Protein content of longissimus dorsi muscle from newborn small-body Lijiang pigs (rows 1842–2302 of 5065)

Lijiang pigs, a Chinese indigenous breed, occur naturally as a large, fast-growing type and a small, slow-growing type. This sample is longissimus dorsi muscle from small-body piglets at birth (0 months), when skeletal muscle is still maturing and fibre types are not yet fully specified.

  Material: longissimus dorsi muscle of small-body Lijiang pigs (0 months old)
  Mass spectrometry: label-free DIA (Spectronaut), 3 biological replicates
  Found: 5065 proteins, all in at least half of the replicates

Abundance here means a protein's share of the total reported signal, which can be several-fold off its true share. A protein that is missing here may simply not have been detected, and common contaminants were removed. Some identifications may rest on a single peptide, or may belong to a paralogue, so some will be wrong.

symbol,name,amount (ppm)
ENSSSCP00000067613.1,transmembrane BAX inhibitor motif containing 1,45
IDE,insulin degrading enzyme,45
ACAD10,acyl-CoA dehydrogenase family member 10,45
IARS1,isoleucyl-tRNA synthetase 1,45
HSPA12B,heat shock protein family A (Hsp70) member 12B,45
YKT6,YKT6 v-SNARE homolog,45
HSPA1L,heat shock protein family A (Hsp70) member 1 like,45
ENSSSCP00000012965.2,,45
TXNRD2,thioredoxin reductase 2,45
GAMT,guanidinoacetate N-methyltransferase,45
UMPS,uridine monophosphate synthetase,45
TMEM43,transmembrane protein 43,45
GMPS,guanine monophosphate synthase,45
STT3A,STT3 oligosaccharyltransferase complex catalytic subunit A,44
EML2,EMAP like 2,44
PANK4,pantothenate kinase 4 (inactive),44
STT3B,STT3 oligosaccharyltransferase complex catalytic subunit B,44
BPNT1,"3'(2'), 5'-bisphosphate nucleotidase 1",44
SELENOI,selenoprotein I,44
GCN1,GCN1 activator of EIF2AK4,44
ENSSSCP00000054557.1,,44
ENSSSCP00000038571.2,plasminogen,44
COTL1,coactosin like F-actin binding protein 1,44
ROMO1,reactive oxygen species modulator 1,44
ENSSSCP00000019055.4,,44
FAHD1,fumarylacetoacetate hydrolase domain containing 1,44
HNRNPUL2,heteroous nuclear ribonucleoprotein U like 2,44
CDH15,cadherin 15,44
MFAP2,microfibril associated protein 2,44
ENSSSCP00000073828.2,,44
POLR2I,DNA-directed RNA polymerase II subunit RPB9,44
CORO6,coronin 6,44
ABI1,abl interactor 1,44
ENSSSCP00000026990.3,,43
GON7,EKC/KEOPS complex subunit GON7,43
PTGR3,prostaglandin reductase 3,43
RBMS1,RNA binding motif single stranded interacting protein 1,43
ADHFE1,alcohol dehydrogenase iron containing 1,43
ENSSSCP00000080641.1,,43
PDXK,pyridoxal kinase,43
RANBP2,RAN binding protein 2,43
PLCD4,phospholipase C delta 4,43
UFD1,ubiquitin recognition factor in ER associated degradation 1,43
TPD52,tumor protein D52,43
MRPL41,mitochondrial ribosomal protein L41,43
ROCK2,Rho-associated protein kinase 2,43
CA14,carbonic anhydrase 14,43
BDH1,3-hydroxybutyrate dehydrogenase 1,43
PFKL,"phosphofructokinase, liver type",43
ENSSSCP00000013553.4,vacuolar ATPase assembly factor VMA21,43
ACLY,ATP citrate lyase,43
CAPG,"capping actin protein, gelsolin like",43
ENSSSCP00000029237.3,mitochondrial antiviral signaling protein,43
COASY,Bifunctional coenzyme A synthase,43
ASAH1,N-acylsphingosine amidohydrolase 1,43
DHODH,dihydroorotate dehydrogenase (quinone),43
SVIP,small VCP interacting protein,43
SLC25A46,solute carrier family 25 member 46,43
DPP3,dipeptidyl peptidase 3,43
XPO7,exportin 7,42
ARPC1A,actin related protein 2/3 complex subunit 1A,42
ACAA1,acetyl-CoA acyltransferase 1,42
TANGO2,transport and golgi organization 2 homolog,42
MAP2K1,mitogen-activated protein kinase kinase 1,42
U2AF2,U2 small nuclear RNA auxiliary factor 2,42
MAP1B,microtubule associated protein 1B,42
MCM7,minichromosome maintenance complex component 7,42
TSN,translin,42
TPRKB,TP53RK binding protein,42
ACSS2,acyl-CoA synthetase short chain family member 2,42
CCAR1,cell division cycle and apoptosis regulator 1,42
PEG10,,42
UBAP2,ubiquitin associated protein 2,42
TXNIP,Thioredoxin-interacting protein,42
NPLOC4,"NPL4 homolog, ubiquitin recognition factor",42
LARS1,leucyl-tRNA synthetase 1,42
CDH5,cadherin 5,42
CHORDC1,cysteine and histidine rich domain containing 1,42
NASP,nuclear autoantigenic sperm protein,42
ENSSSCP00000019593.2,,42
LEMD2,LEM domain nuclear envelope protein 2,42
MICU1,mitochondrial calcium uptake 1,42
CTSC,cathepsin C,42
SIRT3,sirtuin 3,42
VKORC1L1,vitamin K epoxide reductase complex subunit 1 like 1,42
XRCC5,X-ray repair cross complementing 5,42
MRPL24,mitochondrial ribosomal protein L24,42
SNRPD1,small nuclear ribonucleoprotein D1 polypeptide,42
MMUT,methylmalonyl-CoA mutase,41
COQ4,coenzyme Q4,41
THTPA,thiamine triphosphatase,41
CDC37L1,"cell division cycle 37 like 1, HSP90 cochaperone",41
USP24,ubiquitin specific peptidase 24,41
RRAGC,Ras related GTP binding C,41
ENSSSCP00000036365.1,,41
TARDBP,TAR DNA binding protein,41
VCAN,versican,41
ITM2B,integral membrane protein 2B,41
UFC1,ubiquitin-fold modifier conjugating enzyme 1,41
LSM4,"LSM4 homolog, U6 small nuclear RNA and mRNA degradation associated",41
DHX15,DEAH-box helicase 15,41
ENSSSCP00000042683.1,,41
RPL7L1,Large ribosomal subunit protein uL30,41
PACSIN2,protein kinase C and casein kinase substrate in neurons 2,41
PARVB,parvin beta,41
PARVA,parvin alpha,41
SMYD5,SMYD family member 5,41
ENSSSCP00000014963.3,basic transcription factor 3,41
HMOX2,heme oxygenase 2,41
ENSSSCP00000002001.2,,41
CNP,"2',3'-cyclic nucleotide 3' phosphodiesterase",41
TRMT5,tRNA methyltransferase 5,41
PRUNE1,prune exopolyphosphatase 1,41
GPHN,gephyrin,40
APPL2,"adaptor protein, phosphotyrosine interacting with PH domain and leucine zipper 2",40
ENSSSCP00000076484.1,matrix remodeling associated 7,40
BZW1,basic leucine zipper and W2 domains 1,40
RPRD1B,regulation of nuclear pre-mRNA domain containing 1B,40
MARS1,methionyl-tRNA synthetase 1,40
ABI3BP,ABI family member 3 binding protein,40
SF3A3,splicing factor 3a subunit 3,40
SNX6,sorting nexin 6,40
PFDN4,prefoldin subunit 4,40
CTNND1,catenin delta 1,40
WFS1,wolframin ER transmembrane glycoprotein,40
TIAL1,TIA1 cytotoxic granule associated RNA binding protein like 1,40
POFUT1,protein O-fucosyltransferase 1,40
SMS,spermine synthase,40
ASRGL1,asparaginase and isoaspartyl peptidase 1,40
MYO18B,myosin XVIIIB,40
SERPINB1,serpin family B member 1,40
CD63,CD63 molecule,40
G3BP2,G3BP stress granule assembly factor 2,40
FYN,Tyrosine-protein kinase Fyn,40
APOB,apolipoprotein B,40
AASS,aminoadipate-semialdehyde synthase,40
FITM2,fat storage inducing transmembrane protein 2,40
CLPP,caseinolytic mitochondrial matrix peptidase proteolytic subunit,40
TIMM23B,translocase of inner mitochondrial membrane 23 homolog B,40
DNAJC11,DnaJ heat shock protein family (Hsp40) member C11,40
PDK2,pyruvate dehydrogenase kinase 2,40
RNF123,ring finger protein 123,40
RSL1D1,ribosomal L1 domain containing 1,40
SRRM2,serine/arginine repetitive matrix 2,39
ATP6V1A,ATPase H+ transporting V1 subunit A,39
NRM,Nurim,39
PDLIM4,PDZ and LIM domain 4,39
TPP1,tripeptidyl peptidase 1,39
MFGE8,milk fat globule EGF and factor V/VIII domain containing,39
PPIL1,peptidylprolyl isomerase like 1,39
TXNDC12,thioredoxin domain containing 12,39
NDUFA1,NADH:ubiquinone oxidoreductase subunit A1,39
EPN2,epsin 2,39
ACSL3,acyl-CoA synthetase long chain family member 3,39
ENSSSCP00000049902.2,transmembrane protein 230,39
EGLN1,egl-9 family hypoxia inducible factor 1,39
SYPL1,synaptophysin like 1,39
FAF1,Fas associated factor 1,39
RAB1B,"RAB1B, member RAS oncogene family",39
ENSSSCP00000048794.1,,39
FRZB,frizzled related protein,39
RBM39,RNA binding motif protein 39,39
EIF4EBP1,eukaryotic translation initiation factor 4E binding protein 1,39
ENSSSCP00000042319.3,MOB kinase activator 1B,39
ENSSSCP00000064440.1,phosphomannomutase 2,39
CBR4,carbonyl reductase 4,39
DBNL,drebrin like,39
EPS15L1,epidermal growth factor receptor pathway substrate 15 like 1,39
UBXN1,UBX domain protein 1,39
GALK1,galactokinase 1,39
NAPG,NSF attachment protein gamma,39
DEPTOR,DEP domain containing MTOR interacting protein,39
PEF1,penta-EF-hand domain containing 1,39
OSTF1,Osteoclast-stimulating factor 1,39
TMOD3,tropomodulin 3,39
MAPK9,mitogen-activated protein kinase 9,39
HYOU1,hypoxia up-regulated 1,39
C9orf64,chromosome 10 C9orf64 homolog,39
EIF2A,eukaryotic translation initiation factor 2A,39
UBE2D4,ubiquitin conjugating enzyme E2 D4 (putative),39
PPP1R14B,protein phosphatase 1 regulatory inhibitor subunit 14B,38
ECHDC3,enoyl-CoA hydratase domain containing 3,38
RTCA,RNA 3'-terminal phosphate cyclase,38
ENSSSCP00000061829.1,DEK proto-onco,38
SDR39U1,short chain dehydrogenase/reductase family 39U member 1,38
EML1,EMAP like 1,38
LAMTOR5,Ragulator complex protein LAMTOR5,38
FAH,fumarylacetoacetate hydrolase,38
CELF1,CUGBP Elav-like family member 1,38
TMX3,thioredoxin related transmembrane protein 3,38
UFL1,UFM1 specific ligase 1,38
ERO1A,endoplasmic reticulum oxidoreductase 1 alpha,38
FN3K,fructosamine 3 kinase,38
SRSF10,serine and arginine rich splicing factor 10,38
LSM6,"LSM6 homolog, U6 small nuclear RNA and mRNA degradation associated",38
STXBP3,syntaxin binding protein 3,38
RAE1,mRNA export factor,38
KANK2,KN motif and ankyrin repeat domains 2,38
MAP1LC3A,microtubule associated protein 1 light chain 3 alpha,38
STRN3,striatin 3,38
NENF,neudesin neurotrophic factor,38
VPS25,vacuolar protein sorting 25 homolog,38
PCYT2,"phosphate cytidylyltransferase 2, ethanolamine",38
RBM4B,RNA-binding protein 4B,38
SNX27,sorting nexin 27,38
SERPINA6,serpin family A member 6,38
C9,complement C9,37
ACTL6A,actin like 6A,37
ABCF1,ATP-binding cassette sub-family F member 1,37
SEC61A1,SEC61 translocon subunit alpha 1,37
SCN3A,sodium voltage-gated channel alpha subunit 3,37
HK2,hexokinase 2,37
OPLAH,"5-oxoprolinase, ATP-hydrolysing",37
ITGB1BP2,integrin subunit beta 1 binding protein 2,37
DNAJC8,DnaJ heat shock protein family (Hsp40) member C8,37
ENSSSCP00000058322.1,"RB binding protein 4, chromatin remodeling factor",37
PLOD1,"procollagen-lysine,2-oxoglutarate 5-dioxygenase 1",37
MAPK1IP1L,mitogen-activated protein kinase 1 interacting protein 1 like,37
LRSAM1,leucine rich repeat and sterile alpha motif containing 1,37
UPF1,UPF1 RNA helicase and ATPase,37
SRM,spermidine synthase,37
ARFGAP2,ADP ribosylation factor GTPase activating protein 2,37
PAICS,phosphoribosylaminoimidazole carboxylase and phosphoribosylaminoimidazolesuccinocarboxamide synthase,37
RHOB,ras homolog family member B,37
RPS17,Small ribosomal subunit protein eS17,37
COMMD8,COMM domain containing 8,37
ACSF3,acyl-CoA synthetase family member 3,37
CAV2,Caveolin-2,37
HPX,hemopexin,37
SSPN,sarcospan,37
NMT1,N-myristoyltransferase 1,37
C11orf58,chromosome 2 C11orf58 homolog,37
AARSD1,alanyl-tRNA synthetase domain containing 1,37
SF3B2,splicing factor 3b subunit 2,37
PREB,prolactin regulatory element binding,37
SRPRA,SRP receptor subunit alpha,37
MIEN1,migration and invasion enhancer 1,37
ADK,adenosine kinase,37
SYNGR2,synaptogyrin 2,37
ARL3,ADP-ribosylation factor-like protein 3,37
DKC1,dyskerin pseudouridine synthase 1,37
TMED4,transmembrane p24 trafficking protein 4,37
MAPK14,mitogen-activated protein kinase 14,37
MAP3K7CL,MAP3K7 C-terminal like,37
LPCAT3,lysophosphatidylcholine acyltransferase 3,37
OGA,O-GlcNAcase,36
FKBP9,FKBP prolyl isomerase 9,36
TIMMDC1,translocase of inner mitochondrial membrane domain containing 1,36
DBN1,drebrin 1,36
PYGL,glycogen phosphorylase L,36
CNN1,calponin 1,36
HMGB2,high mobility group box 2,36
SEC23IP,SEC23 interacting protein,36
SPG7,"SPG7 matrix AAA peptidase subunit, paraplegin",36
MCCC1,methylcrotonyl-CoA carboxylase subunit 1,36
ENDOG,endonuclease G,36
CIAPIN1,cytokine induced apoptosis inhibitor 1,36
STAM,signal transducing adaptor molecule,36
CARD19,caspase recruitment domain family member 19,36
ENSSSCP00000002579.2,,36
CHMP5,charged multivesicular body protein 5,36
UAP1,UDP-N-acetylglucosamine pyrophosphorylase 1,36
PSME2,proteasome activator subunit 2,36
CUL4A,cullin 4A,36
HOMER1,homer scaffold protein 1,36
ENSSSCP00000017302.4,,36
MCEE,methylmalonyl-CoA epimerase,36
PTGFRN,prostaglandin F2 receptor inhibitor,36
PBLD,phenazine biosynthesis like protein domain containing,36
FYTTD1,forty-two-three domain containing 1,36
ENSSSCP00000046689.2,ubiquitin related modifier 1,36
ENSSSCP00000056085.3,,36
CPNE3,copine 3,36
ITPA,inosine triphosphatase,36
CNN2,calponin 2,36
DPH5,diphthamide biosynthesis 5,36
NT5C1A,"5'-nucleotidase, cytosolic IA",35
MGP,Matrix Gla protein,35
CLASP2,cytoplasmic linker associated protein 2,35
COL2A1,collagen type II alpha 1 chain,35
ENSSSCP00000030001.1,,35
SACS,sacsin molecular chaperone,35
ENSSSCP00000029736.3,,35
RBM12,RNA binding motif protein 12,35
TMEM167A,transmembrane protein 167A,35
TMEM263,transmembrane protein 263,35
SNRPC,small nuclear ribonucleoprotein polypeptide C,35
TBC1D4,TBC1 domain family member 4,35
UACA,uveal autoantigen with coiled-coil domains and ankyrin repeats,35
DDX5,DEAD-box helicase 5,35
NUDCD2,NudC domain containing 2,35
DRG1,developmentally regulated GTP binding protein 1,35
RALY,RALY heteroous nuclear ribonucleoprotein,35
GSK3A,glycogen synthase kinase 3 alpha,35
NCEH1,neutral cholesterol ester hydrolase 1,35
SLC44A2,solute carrier family 44 member 2,35
SLC12A2,solute carrier family 12 member 2,35
PPP1CC,protein phosphatase 1 catalytic subunit gamma,35
SLC25A31,solute carrier family 25 member 31,35
NIBAN1,niban apoptosis regulator 1,35
ENSSSCP00000057256.1,,35
ABCA6,ATP binding cassette subfamily A member 6,35
EEA1,early endosome antigen 1,35
SNRPA1,small nuclear ribonucleoprotein polypeptide A',35
LXN,latexin,35
COPS5,COP9 signalosome subunit 5,35
SCFD1,sec1 family domain containing 1,35
EHD4,EH domain containing 4,35
SMARCE1,"SWI/SNF related, matrix associated, actin dependent regulator of chromatin, subfamily e, member 1",34
TPK1,thiamin pyrophosphokinase 1,34
ENSSSCP00000048712.1,,34
CHMP4B,charged multivesicular body protein 4B,34
ENSSSCP00000058688.3,,34
WARS1,tryptophanyl-tRNA synthetase 1,34
PLPP3,phospholipid phosphatase 3,34
CCDC124,coiled-coil domain containing 124,34
GRIPAP1,GRIP1 associated protein 1,34
MESD,mesoderm development LRP chaperone,34
KRAS,"KRAS proto-onco, GTPase",34
SNX2,sorting nexin 2,34
WDR37,WD repeat domain 37,34
SIRT2,sirtuin 2,34
MMRN2,multimerin 2,34
ENSSSCP00000030874.3,,34
USP7,ubiquitin specific peptidase 7,34
RAD21,RAD21 cohesin complex component,34
MTHFD1,"methylenetetrahydrofolate dehydrogenase, cyclohydrolase and formyltetrahydrofolate synthetase 1",34
CBFB,core-binding factor subunit beta,34
METAP2,methionyl aminopeptidase 2,34
TXLNA,taxilin alpha,34
MFN2,mitofusin 2,34
ENSSSCP00000053305.3,,34
CIRBP,cold inducible RNA binding protein,33
DRG2,developmentally regulated GTP binding protein 2,33
POR,cytochrome p450 oxidoreductase,33
ADA,adenosine deaminase,33
UCHL5,ubiquitin C-terminal hydrolase L5,33
DCAKD,dephospho-CoA kinase domain containing,33
MRPS22,mitochondrial ribosomal protein S22,33
THBS3,thrombospondin 3,33
PCYT1A,"phosphate cytidylyltransferase 1A, choline",33
GPX4,Phospholipid hydroperoxide glutathione peroxidase,33
CLINT1,clathrin interactor 1,33
ENSSSCP00000058333.1,,33
APOOL,apolipoprotein O like,33
TBC1D17,TBC1 domain family member 17,33
OSGEP,O-sialoglycoprotein endopeptidase,33
ATXN2,ataxin 2,33
GAPDHS,"glyceraldehyde-3-phosphate dehydrogenase, spermatogenic",33
EIF2B5,eukaryotic translation initiation factor 2B subunit epsilon,33
SON,SON DNA and RNA binding protein,33
TUBG1,tubulin gamma 1,33
ARL2,ADP ribosylation factor like GTPase 2,33
PTRH2,peptidyl-tRNA hydrolase 2,33
ENSSSCP00000013044.3,monoamine oxidase A,33
ATXN10,ataxin 10,33
DCAF8,DDB1 and CUL4 associated factor 8,33
ESYT2,extended synaptotagmin 2,33
NSF,"N-ethylmaleimide sensitive factor, vesicle fusing ATPase",33
ARSA,arylsulfatase A,33
PIP4K2B,phosphatidylinositol-5-phosphate 4-kinase type 2 beta,33
RBFOX2,RNA binding fox-1 homolog 2,33
PDCD4,programmed cell death 4,33
ENSSSCP00000035829.1,adenylate kinase 4,33
EMILIN1,elastin microfibril interfacer 1,33
COPZ2,COPI coat complex subunit zeta 2,33
PALM2AKAP2,PALM2-AKAP2 fusion,33
ENSSSCP00000056197.1,"alpha-2-glycoprotein 1, zinc-binding",33
EPN1,epsin 1,33
SLC27A1,solute carrier family 27 member 1,33
SLC3A2,solute carrier family 3 member 2,33
CARS1,cysteinyl-tRNA synthetase 1,33
RFTN1,"raftlin, lipid raft linker 1",33
ENSSSCP00000069143.2,CD276 molecule,33
HEATR1,HEAT repeat containing 1,33
GNPDA1,glucosamine-6-phosphate deaminase 1,32
GNG11,G protein subunit gamma 11,32
PDK1,pyruvate dehydrogenase kinase 1,32
ENSSSCP00000070694.2,,32
PARS2,"prolyl-tRNA synthetase 2, mitochondrial",32
SMC3,structural maintenance of chromosomes 3,32
FLII,FLII actin remodeling protein,32
MAPKAPK2,MAPK activated protein kinase 2,32
MT-ND4,NADH-ubiquinone oxidoreductase chain 4,32
ECHDC1,ethylmalonyl-CoA decarboxylase 1,32
TMED7,transmembrane p24 trafficking protein 7,32
SYNC,"syncoilin, intermediate filament protein",32
DCTN3,Dynactin subunit 3,32
ENY2,ENY2 transcription and export complex 2 subunit,32
PLEKHF1,pleckstrin homology and FYVE domain containing 1,32
IGSF1,immunoglobulin superfamily member 1,32
PPIL3,peptidylprolyl isomerase like 3,32
COPS7A,COP9 signalosome subunit 7A,32
NT5DC1,5'-nucleotidase domain containing 1,32
DAZAP1,DAZ associated protein 1,32
DLK1,delta like non-canonical Notch ligand 1,32
GSR,glutathione-disulfide reductase,32
TACO1,translational activator of cytochrome c oxidase I,32
PDCD6,programmed cell death 6,32
HTRA2,HtrA serine peptidase 2,32
PDP1,pyruvate dehydrogenase phosphatase catalytic subunit 1,32
INPPL1,inositol polyphosphate phosphatase like 1,32
ACTR10,Actin-related protein 10,32
EEF1E1,eukaryotic translation elongation factor 1 epsilon 1,32
DOHH,deoxyhypusine hydroxylase,32
MFAP5,microfibril associated protein 5,32
TBCC,tubulin folding cofactor C,32
CRYBG3,crystallin beta-gamma domain containing 3,32
APOE,apolipoprotein E,32
MFSD10,major facilitator superfamily domain containing 10,32
BOLA1,bolA family member 1,31
CNIH4,cornichon family AMPA receptor auxiliary protein 4,31
LOX,lysyl oxidase,31
FBLN2,fibulin 2,31
C4orf54,chromosome 4 open reading frame 54,31
ECHDC2,enoyl-CoA hydratase domain containing 2,31
SRRT,"serrate, RNA effector molecule",31
KANK3,KN motif and ankyrin repeat domains 3,31
BAG2,BAG cochaperone 2,31
MSRA,methionine sulfoxide reductase A,31
SEPTIN10,septin 10,31
THNSL2,threonine synthase like 2,31
BAG6,BAG cochaperone 6,31
DCUN1D4,defective in cullin neddylation 1 domain containing 4,31
ASNS,asparagine synthetase (glutamine-hydrolyzing),31
HNRNPH2,heterogeneous nuclear ribonucleoprotein H2,31
SIRT5,sirtuin 5,31
SCOC,short coiled-coil protein,31
ANKRD17,ankyrin repeat domain 17,31
EIF2B3,eukaryotic translation initiation factor 2B subunit gamma,31
SEC13,"SEC13 homolog, nuclear pore and COPII coat complex component",31
RASD1,ras related dexamethasone induced 1,31
ENSSSCP00000053575.3,,31
ENSSSCP00000076471.1,,31
PNPO,pyridoxamine 5'-phosphate oxidase,31
SEC11A,"SEC11 homolog A, signal peptidase complex subunit",31
ATL2,atlastin GTPase 2,31
ATP6V1B2,ATPase H+ transporting V1 subunit B2,31
RO60,"Ro60, Y RNA binding protein",31
EPB41,erythrocyte membrane protein band 4.1,31
SPARC,secreted protein acidic and cysteine rich,31
MRPS26,mitochondrial ribosomal protein S26,31
ABCA9,ATP binding cassette subfamily A member 9,31
FETUB,fetuin B,31
CPPED1,calcineurin like phosphoesterase domain containing 1,31
ENSSSCP00000080434.1,,31
MRPS23,mitochondrial ribosomal protein S23,31
ABHD16A,"abhydrolase domain containing 16A, phospholipase",31
NSUN2,NOP2/Sun RNA methyltransferase 2,31
PPM1A,"protein phosphatase, Mg2+/Mn2+ dependent 1A",30
CARS2,"cysteinyl-tRNA synthetase 2, mitochondrial",30
CCS,copper chaperone for superoxide dismutase,30
UBR4,ubiquitin protein ligase E3 component n-recognin 4,30
TRAPPC3,trafficking protein particle complex subunit 3,30
ENSSSCP00000045176.1,ribosomal protein L37a,30
ENSSSCP00000008354.3,,30
SNRPN,small nuclear ribonucleoprotein polypeptide N,30
PM20D2,peptidase M20 domain containing 2,30
SF3A1,splicing factor 3a subunit 1,30
PPP2R5A,protein phosphatase 2 regulatory subunit B'alpha,30
TRMT112,tRNA methyltransferase activator subunit 11-2,30